== Craniofacial development protein 2 (CFDP2) in Bos taurus ==

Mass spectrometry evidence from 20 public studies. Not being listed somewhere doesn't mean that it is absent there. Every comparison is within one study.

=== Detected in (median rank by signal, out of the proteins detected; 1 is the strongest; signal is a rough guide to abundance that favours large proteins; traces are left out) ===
testis — rank 220 of 4400 (1 study)
MDBK cells — rank 220 of 3100 (1 study)
anterior pituitary — rank 280 of 3800 (1 study)
kidney — rank 330 of 5200 (1 study)
MDBK cells (Bos taurus with Caprine alphaherpesvirus 1) — rank 270 of 3100 (1 study)
rumen epithelium — rank 270 of 3000 (1 study)
peripheral blood lymphocytes — rank 290 of 1900 (1 study)
arcuate nucleus — rank 490 of 4300 (1 study)
blastocyst — rank 350 of 2200 (2 studies)
corpus luteum — rank 360 of 1700 (1 study)
myoblasts — rank 740 of 4800 (1 study)
endometrial epithelial cells — rank 440 of 1700 (1 study)
granulosa cells — rank 700 of 4100 (1 study)
rumen wall — rank 310 of 560 (1 study)
cumulus cells — rank 660 of 2100 (1 study)
submandibular gland — rank 1100 of 3100 (1 study)
milk somatic cells — rank 930 of 1500 (1 study)
4-6 cell embryo — rank 1000 of 1600 (1 study)

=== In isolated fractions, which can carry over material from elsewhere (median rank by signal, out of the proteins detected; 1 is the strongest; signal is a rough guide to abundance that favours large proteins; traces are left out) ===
uterine fluid, extracellular vesicles — rank 290 of 1600 (2 studies, 75 to 500)

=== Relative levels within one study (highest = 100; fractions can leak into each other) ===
blastocyst 100, 4-6 cell embryo 19, 8-12 cell embryo 17

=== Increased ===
blastocyst vs 8-12 cell stage [pools of 4 in vivo-developed embryos from Holstein donor cows]: 12× (n=4)